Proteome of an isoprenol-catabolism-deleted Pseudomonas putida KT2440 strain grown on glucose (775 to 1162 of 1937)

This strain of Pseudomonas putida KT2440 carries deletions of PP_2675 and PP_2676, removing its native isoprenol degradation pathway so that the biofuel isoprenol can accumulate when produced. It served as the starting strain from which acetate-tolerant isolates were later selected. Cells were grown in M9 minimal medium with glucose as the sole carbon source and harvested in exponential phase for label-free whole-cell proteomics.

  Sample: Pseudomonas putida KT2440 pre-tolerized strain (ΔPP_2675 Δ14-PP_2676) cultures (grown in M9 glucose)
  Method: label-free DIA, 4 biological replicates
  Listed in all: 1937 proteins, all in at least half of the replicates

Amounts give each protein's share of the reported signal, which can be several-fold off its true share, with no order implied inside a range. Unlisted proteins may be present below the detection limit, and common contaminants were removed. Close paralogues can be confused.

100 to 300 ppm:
  ahpF – Alkyl hydroperoxide reductase subunit F
  algN – Sigma factor algU regulatory protein AlgN
  algT – RNA polymerase sigma factor
  amgK – N-acetylmuramate/N-acetylglucosamine kinase
  ampC – Beta-lactamase
  apeB – Probable M18 family aminopeptidase 2
  apt – Adenine phosphoribosyltransferase
  aroQ1 – 3-dehydroquinate dehydratase 1
  aruG – Arginine N-succinyltransferase
  astB – N-succinylarginine dihydrolase
  astD – N-succinylglutamate 5-semialdehyde dehydrogenase
  astE – Succinylglutamate desuccinylase
  atpB – ATP synthase subunit a
  atpE – ATP synthase subunit c
  betA – Oxygen-dependent choline dehydrogenase
  bglX – Periplasmic beta-glucosidase
  bioA – Adenosylmethionine-8-amino-7-oxononanoate aminotransferase
  bioF – 8-amino-7-oxononanoate synthase
  braF – Branched-chain amino acid ABC transporter, ATP-binding protein
  braG – Branched-chain amino acid ABC transporter, ATP-binding protein
  catA – Catechol 1,2-dioxygenase
  ccoO-2 – Cytochrome c oxidase, cbb3-type, subunit II
  ccoP-2 – Cbb3-type cytochrome c oxidase subunit
  cheB1 – Protein-glutamate methylesterase/protein-glutamine glutaminase of group 1 operon
  cheV-3 – Chemotaxis protein CheV
  cheY – Chemotaxis protein CheY
  cmaX – CmaX protein
  cmpX – CmpX protein
  coaBC – Phosphopantothenoylcysteine decarboxylase/phosphopantothenate--cysteine ligase
  cobL – Precorrin-6Y C5,15-methyltransferase (Decarboxylating)
  codA – Cytosine deaminase
  copA – Copper resistance protein A
  cpoB – Cell division coordinator CpoB
  cti – Esterified fatty acid cis/trans isomerase
  cysE – Serine O-acetyltransferase
  dacB – D-alanyl-D-alanine carboxypeptidase
  dapE – Succinyl-diaminopimelate desuccinylase
  dbpA – ATP-dependent RNA helicase DbpA
  def1 – Peptide deformylase 1
  dnaX – DNA polymerase III, gamma and tau subunits
  dut – Deoxyuridine 5'-triphosphate nucleotidohydrolase
  eco – Ecotin
  elbB – Enhancing lycopene biosynthesis protein 2
  era – GTPase Era
  exbD – Ferric siderophore transport system, inner membrane protein ExbD
  fabZ – 3-hydroxyacyl-[acyl-carrier-protein] dehydratase FabZ
  fkpB – Peptidyl-prolyl cis-trans isomerase
  fleN – Site-determining protein
  fliD – Flagellar hook-associated protein 2
  fmt – Methionyl-tRNA formyltransferase
  folC – Folylpolyglutamate synthetase
  gacA – DNA-binding response regulator GacA
  gcvH2 – Glycine cleavage system H protein 2
  gcvT – Aminomethyltransferase
  glgB – 1,4-alpha-glucan branching enzyme GlgB
  glgE – Alpha-1,4-glucan:maltose-1-phosphate maltosyltransferase
  glnD – Bifunctional uridylyltransferase/uridylyl-removing enzyme
  gloB – Hydroxyacylglutathione hydrolase
  glpK – Glycerol kinase
  glpR – Glycerol-3-phosphate regulon repressor
  greA – Transcription elongation factor GreA
  gshA – Glutamate--cysteine ligase
  hemF – Oxygen-dependent coproporphyrinogen-III oxidase
  hisF – Imidazole glycerol phosphate synthase subunit HisF
  hisH – Imidazole glycerol phosphate synthase subunit HisH
  hrpB – ATP-dependent helicase HrpB
  hslV – ATP-dependent protease subunit HslV
  hupA – DNA-binding protein HU-alpha
  hutC – Histidine utilization repressor
  ihfA – Integration host factor subunit alpha
  ilvA-2 – L-threonine dehydratase
  infA – Translation initiation factor IF-1
  iscA – Iron-binding protein IscA
  kdsA1 – 2-dehydro-3-deoxyphosphooctonate aldolase 1
  kdsA2 – 2-dehydro-3-deoxyphosphooctonate aldolase 2
  lepB – Signal peptidase I
  lldD – L-lactate dehydrogenase
  lnt – Apolipoprotein N-acyltransferase
  lolD – Lipoprotein-releasing system ATP-binding protein LolD
  lpd3 – Dihydrolipoyl dehydrogenase
  lptA – Lipopolysaccharide export system protein LptA
  lpxA – Acyl-[acyl-carrier-protein]--UDP-N-acetylglucosamine O-acyltransferase
  lpxB – Lipid-A-disaccharide synthase
  lpxD – UDP-3-O-acylglucosamine N-acyltransferase
  lysA-1 – Diaminopimelate decarboxylase
  mcpA – Methyl-accepting chemotaxis protein McpA
  metN1 – Methionine import ATP-binding protein MetN 1
  metXS – Homoserine O-succinyltransferase
  minC – Probable septum site-determining protein MinC
  mioC – MioC protein
  mmsB – 3-hydroxyisobutyrate dehydrogenase
  mnmA – tRNA-specific 2-thiouridylase MnmA
  mnmE – tRNA modification GTPase MnmE
  mqo3 – Probable malate:quinone oxidoreductase 3
  mreC – Rod shape determining protein MreC
  msbA – ATP-dependent lipid A-core flippase
  mscL – Large-conductance mechanosensitive channel
  murG – UDP-N-acetylglucosamine--N-acetylmuramyl-(pentapeptide) pyrophosphoryl-undecaprenol N-acetylglucosamine transferase
  mvaB – Hydroxymethylglutaryl-CoA lyase
  nadB – L-aspartate oxidase
  nadK – NAD kinase
  nagZ – Beta-hexosaminidase
  ndh – NADH dehydrogenase
  nfuA – Fe/S biogenesis protein NfuA
  nlpD – Lipoprotein NlpD
  nudC – NAD-capped RNA hydrolase NudC
  nudE – ADP compound hydrolase
  nuoH – NADH-quinone oxidoreductase subunit H
  nusB – Transcription antitermination protein NusB
  panB – 3-methyl-2-oxobutanoate hydroxymethyltransferase
  pcaD – 3-oxoadipate enol-lactone hydrolase
  pcnB – Poly(A) polymerase I
  pdxH – Pyridoxine/pyridoxamine 5'-phosphate oxidase
  pdxJ – Pyridoxine 5'-phosphate synthase
  pepP – Aminopeptidase P II
  pet18 – Aminopyrimidine aminohydrolase
  phoP – Transcriptional regulatory protein PhoP
  phoQ – Histidine kinase
  pilH – Type IV pili response regulator PilH
  pip – Proline iminopeptidase
  pprA – Alginate biosynthesis protein PprA
  PP_0002 – Uncharacterized protein PP_0002
  PP_0017 – Transcriptional regulator MvaT, P16 subunit, putative
  PP_0112 – ABC transporter, periplasmic binding protein, putative
  PP_0126 – Cytochrome c4
  PP_0140 – Mce/MlaD domain-containing protein
  PP_0165 – GGDEF domain protein
  PP_0166 – HlyD family secretion protein
  PP_0173 – Transcriptional factor-related protein
  PP_0183 – Glutathione S-transferase family protein
  PP_0202 – CBS domain protein
  PP_0228 – Serine acetyltransferase
  PP_0259 – Hydrolase, haloacid dehalogenase-like family
  PP_0283 – Amino acid ABC transporter, ATP-binding protein
  PP_0370 – Acyl-CoA dehydrogenase family protein
  PP_0382 – Carbon-nitrogen hydrolase family protein
  PP_0411 – Polyamine-transporting ATPase
  PP_0412 – Polyamine ABC transporter, periplasmic polyamine-binding protein
  PP_0490 – Formate dehydrogenase, iron-sulfur subunit
  PP_0541 – Acetyltransferase, GNAT family
  PP_0566 – Translation initiation factor SUI1
  PP_0581 – 3-oxoacyl-(Acyl-carrier-protein) reductase
  PP_0592 – Oxidoreductase, short chain dehydrogenase/reductase family
  PP_0599 – PqiB family protein
  PP_0640 – ATPase AAA-type core domain-containing protein
  PP_0657 – Amino acid ABC transporter, periplasmic amino acid-binding protein, putative
  PP_0658 – Homocysteine S-methyltransferase family protein
  PP_0742 – Renalase
  PP_0743 – Conserved protein with NAD(P)-binding Rossmann-fold domain
  PP_0803 – Protein secretion ABC efflux system, membrane fusion protein
  PP_0820 – Acetyltransferase, GNAT family
  PP_0848 – Donor of Fe2+ and regulator of cysteine desulfurase activity
  PP_0852 – Transcriptional regulator, Cro/CI family
  PP_0858 – Aminotransferase, class I
  PP_0859 – Carbon-nitrogen hydrolase family protein
  PP_0888 – Response regulator
  PP_0893 – ThiJ/PfpI family protein
  PP_0914 – GGDEF domain protein
  PP_0925 – Acyl-CoA dehydrogenase
  PP_0939 – Carbon-nitrogen hydrolase family protein
  PP_0949 – Nucleotide-binding protein PP_0949
  PP_0956 – Phosphatase, YrbI family
  PP_0971 – SnoaL-like domain-containing protein
  PP_0973 – Nucleoid-associated protein PP_0973
  PP_0982 – Lipopolysaccharide export system permease protein LptF
  PP_0998 – DUF5064 domain-containing protein
  PP_1016 – Sugar ABC transporter, permease protein
  PP_1056 – Iron-chelator utilization protein, putative
  PP_1060 – Glutamate synthase, large subunit, putative
  PP_1066 – Sigma-54 dependent response regulator
  PP_1068 – Amino acid ABC transporter, ATP-binding protein
  PP_1078 – ABC transporter, ATP-binding protein, putative
  PP_1104 – AotO-related protein
  PP_1131 – Outer membrane lipoprotein, putative
  PP_1143 – 3-hydroxyisobutyrate dehydrogenase family protein
  PP_1190 – DUF1456 family protein
  PP_1235 – AhpC/TSA family protein
  PP_1236 – Glycine cleavage system transcriptional repressor, putative
  PP_1261 – D-isomer specific 2-hydroxyacid dehydrogenase family protein
  PP_1302 – GTP cyclohydrolase 1 type 2 homolog
  PP_1348 – MutT/nudix family protein/thiamine-phosphate pyrophosphorylase, putative
  PP_1358 – Heme iron utilization protein
  PP_1372 – AAA+ ATPase domain-containing protein
  PP_1392 – NAD-binding protein, putative
  PP_1412 – Enoyl-CoA hydratase/isomerase family protein
  PP_1442 – Proteinase inhibitor I42 chagasin domain-containing protein
  PP_1475 – CAIB/BAIF family protein
  PP_1481 – Betaine aldehyde dehydrogenase, putative
  PP_1494 – Response regulator/GGDEF domain protein
  PP_1510 – Carboxyvinyl-carboxyphosphonate phosphorylmutase, putative
  PP_1518 – DUF4197 domain-containing protein
  PP_1617 – Esterase, putative
  PP_1646 – Thioredoxin, putative
  PP_1658 – Nucleoprotein/polynucleotide-associated enzyme
  PP_1663 – Dehydrogenase
  PP_1666 – DUF2066 domain-containing protein
  PP_1668 – DnaA family protein
  PP_1756 – DUF2059 domain-containing protein
  PP_1763 – Oxidoreductase, short chain dehydrogenase/reductase family
  PP_1775 – Metallo-beta-lactamase family protein
  PP_1789 – Hydrolase, haloacid dehalogenase-like family
  PP_1790 – Acylneuraminate cytidylyltransferase, putative
  PP_1793 – Glycosyl transferase, group 2 family protein
  PP_1821 – Glutathione S-transferase family protein
  PP_1826 – Hydrolase, isochorismatase family
  PP_1838 – Sulfatase N-terminal domain-containing protein
  PP_1842 – Glutamine amidotransferase, class I
  PP_1866 – Phospho-2-dehydro-3-deoxyheptonate aldolase, class II
  PP_1894 – Glutathione S-transferase family protein
  PP_1895 – ABC transporter, ATP-binding protein
  PP_1901 – UPF0434 protein PP_1901
  PP_1959 – Uncharacterized protein
  PP_1992 – Semialdehyde dehydrogenase family protein
  PP_1998 – Cell division protein
  PP_2036 – Dihydrodipicolinate synthase, putative
  PP_2052 – Hydrolase, haloacid dehalogenase-like family
  PP_2081 – Putative phosphoenolpyruvate synthase regulatory protein
  PP_2099 – DUF469 domain-containing protein
  PP_2129 – MOSC domain-containing protein
  PP_2130 – Soluble lytic transglycosylase, putative
  PP_2144 – Transcriptional regulator, TetR family
  PP_2182 – ProQ/FinO domain-containing protein
  PP_2189 – DUF883 domain-containing protein
  PP_2223 – Uncharacterized protein
  PP_2233 – Hydrolase, isochorismatase family
  PP_2238 – Peptidase, M24 family protein
  PP_2307 – CHAD domain-containing protein
  PP_2323 – Conserved domain protein
  PP_2331 – Inactive transglutaminase fused to 7 transmembrane helices
  PP_2337 – Aconitate isomerase
  PP_2370 – DUF934 domain-containing protein
  PP_2379 – Sco1/SenC family protein
  PP_2396 – DUF4174 domain-containing protein
  PP_2432 – Oxygen-insensitive NAD(P)H nitroreductase
  PP_2442 – UPF0502 protein PP_2442
  PP_2486 – NADH-dependent flavin oxidoreductase, Oye family
  PP_2488 – Succinic-semialdehyde dehydrogenase, putative
  PP_2536 – Glutathione S-transferase family protein
  PP_2601 – Transcriptional regulator, IclR family
  PP_2827 – Alcohol dehydrogenase, zinc-containing
  PP_2936 – ABC transporter, ATP-binding protein
  PP_2969 – Repressor of copper utilisation proteins
  PP_3019 – Carbon-nitrogen hydrolase family protein
  PP_3091 – ImcF-like family protein
  PP_3099 – Uricase/urate oxidase
  PP_3107 – DUF1795 domain-containing protein
  PP_3128 – Exopolysaccharide biosynthesis/transport protein, putative
  PP_3155 – Outer membrane ferric siderophore receptor, putative
  PP_3157 – Inositol monophosphatase family protein
  PP_3186 – Transcriptional activator, putative
  PP_3232 – Acetyltransferase, GNAT family
  PP_3234 – Heat shock protein, HSP20 family
  PP_3290 – Universal stress protein family
  PP_3361 – Aminotransferase, class III
  PP_3406 – Acetyltransferase, GNAT family
  PP_3415 – Transcriptional regulator, LacI family
  PP_3506 – Magnesium chelatase, subunit ChII
  PP_3530 – S-ureidoglycine aminohydrolase
  PP_3547 – Oxidoreductase, short chain dehydrogenase/reductase family
  PP_3603 – Transcriptional regulator, GntR family
  PP_3644 – Monooxygenase subunit, putative
  PP_3649 – Transcriptional regulator, GntR family
  PP_3692 – RecF/RecN/SMC N-terminal domain-containing protein
  PP_3699 – Uncharacterized protein
  PP_3720 – NAD(P)H quinone oxidoreductase, putative
  PP_3742 – Glutathione S-transferase family protein
  PP_3765 – Transcriptional regulator MvaT, P16 subunit, putative
  PP_3768 – Shikimate 5-dehydrogenase/quinate 5-dehydrogenase family protein
  PP_3782 – Carrier domain-containing protein
  PP_3827 – Nitronate monooxygenase
  PP_3922 – SohB protein, peptidase U7 family
  PP_3957 – Choline/carnitine/betaine transporter family protein
  PP_4017 – JmjC domain-containing protein
  PP_4051 – Malto-oligosyltrehalose trehalohydrolase
  PP_4100 – Transcriptional regulator, Cro/CI family
  PP_4104 – Glutathione S-transferase family protein
  PP_4198 – OmpA family protein
  PP_4220 – Non-ribosomal peptide synthetase domain protein, putative
  PP_4260 – FixH family protein
  PP_4268 – Nucleoid-associated protein PP_4268
  PP_4277 – Transcriptional regulator, GntR family
  PP_4315 – Phenazine biosynthesis protein, PhzF family
  PP_4421 – Aminotransferase, class III
  PP_4476 – Topoisomerase II
  PP_4483 – Basic amino acid ABC transporter, ATP-binding protein
  PP_4517 – YecA family protein
  PP_4521 – Aerotaxis receptor, putative
  PP_4570 – Aspartyl/asparaginy/proline hydroxylase domain-containing protein
  PP_4583 – Peptidase, putative
  PP_4620 – Fumarylacetoacetase
  PP_4639 – CobW/P47K family protein
  PP_4669 – OmpA family protein
  PP_4682 – Lipoprotein, putative
  PP_4692 – Aminotransferase, class I
  PP_4720 – RNA binding protein
  PP_4760 – Alcohol dehydrogenase, zinc-containing
  PP_4766 – ATP-dependent RNA helicase, DEAD box family
  PP_4770 – DUF2076 domain-containing protein
  PP_4787 – PhoH family protein
  PP_4802 – UPF0250 protein PP_4802
  PP_4819 – Zinc finger/thioredoxin putative domain-containing protein
  PP_4910 – Histidine kinase
  PP_4911 – ABC-type transport auxiliary lipoprotein component domain-containing protein
  PP_4919 – MutT/nudix family protein
  PP_4923 – Outer membrane efflux protein
  PP_4938 – Glycosyl transferase, putative
  PP_4939 – Glycosyltransferase family 2 protein
  PP_4950 – Metalloprotease TldD/E C-terminal domain-containing protein
  PP_4961 – Lipoprotein, putative
  PP_4969 – DUF1090 domain-containing protein
  PP_4983 – Flavin-containing monamine oxidase family protein
  PP_5055 – Rhodanese domain protein
  PP_5070 – ParA family protein
  PP_5084 – Penicillin-binding protein
  PP_5112 – Zinc protease, putative
  PP_5113 – Predicted Zn-dependent peptidases
  PP_5114 – Ribosomal RNA small subunit methyltransferase D
  PP_5153 – Fumarylacetoacetate hydrolase family protein
  PP_5184 – Glutamine synthetase, putative
  PP_5229 – DUF484 family protein
  PP_5258 – Aldehyde dehydrogenase family protein
  PP_5273 – Oxidoreductase, putative
  PP_5324 – Response regulator
  PP_5331 – Long-chain acyl-CoA thioester hydrolase family protein
  PP_5365 – Cyclopropane-fatty-acyl-phospholipid synthase, putative
  PP_5378 – Cytochrome c family protein
  PP_5392 – Beta-propeller fold lactonase family protein
  PP_5393 – Metal-binding chaperone
  pqqB – Coenzyme PQQ synthesis protein B
  prfA – Peptide chain release factor 1
  prpD – 2-methylcitrate dehydratase
  pyrR – Transcriptional regulator PyrR
  queA – S-adenosylmethionine:tRNA ribosyltransferase-isomerase
  rbfA – Ribosome-binding factor A
  ribA – GTP cyclohydrolase-2
  ribE-1 – Riboflavin synthase, alpha subunit
  rimO – Ribosomal protein uS12 methylthiotransferase RimO
  rimP – Ribosome maturation factor RimP
  rlmB – 23S rRNA (guanosine-2'-O-)-methyltransferase RlmB
  rlmL – Ribosomal RNA large subunit methyltransferase K/L
  rnk – Nucleoside diphosphate kinase regulator
  rph – Ribonuclease PH
  rpiA – Ribose-5-phosphate isomerase A
  rpmD – Large ribosomal subunit protein uL30
  rsfS – Ribosomal silencing factor RsfS
  rsmA – Ribosomal RNA small subunit methyltransferase A
  rsmC – Ribosomal RNA small subunit methyltransferase C
  rsmG – Ribosomal RNA small subunit methyltransferase G
  rsmH – Ribosomal RNA small subunit methyltransferase H
  sdhD – Succinate dehydrogenase, hydrophobic membrane anchor protein
  secF – Protein-export membrane protein SecF
  selB – Selenocysteine-specific translation elongation factor
  ssb – Single-stranded DNA-binding protein
  sspA – Stringent starvation protein A
  tesB – Acyl-CoA thioesterase II
  thiE – Thiamine-phosphate synthase
  thiO – Glycine oxidase
  thrB – Homoserine kinase
  thyA – Thymidylate synthase
  tolQ – Biopolymer transport protein TolQ
  tpiA – Triosephosphate isomerase
  trmB – tRNA (guanine-N(7)-)-methyltransferase
  trmJ – tRNA (cytidine/uridine-2'-O-)-methyltransferase TrmJ
  trpG – Anthranilate synthase, component II
  trxC – Thioredoxin 2
  ttg2A – Toluene tolerance ABC efflux transporter, ATP-binding protein
  ttg2C – Toluene tolerance ABC transporter, periplasmic substrate-binding protein
  ttg2D – Toluene-tolerance protein
  ttgC – Probable efflux pump outer membrane protein TtgC
  ubiF – 2-octaprenyl-3-methyl-6-methoxy-1,4-benzoquinol hydroxylase
  uvrB – UvrABC system protein B
  xthA – Exodeoxyribonuclease III
  zapE – Cell division protein ZapE

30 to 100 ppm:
  apaH – Bis(5'-nucleosyl)-tetraphosphatase, symmetrical
  darP – Dual-action ribosomal maturation protein DarP
  hemC – Porphobilinogen deaminase
  hmp – Flavohemoprotein
  opgH – Glucans biosynthesis glucosyltransferase H
  PP_0501 – NAD-dependent epimerase/dehydratase family protein
  PP_1207 – HIT domain-containing protein
  PP_1598 – Zinc metalloprotease
  PP_1918 – Endolytic murein transglycosylase
  PP_1987 – Methlytransferase, UbiE/COQ5 family
  PP_2487 – Aldehyde dehydrogenase family protein
  rlmJ – Ribosomal RNA large subunit methyltransferase J
  rnc – Ribonuclease 3
  sspB – Stringent starvation protein B
  trmA – tRNA/tmRNA (uracil-C(5))-methyltransferase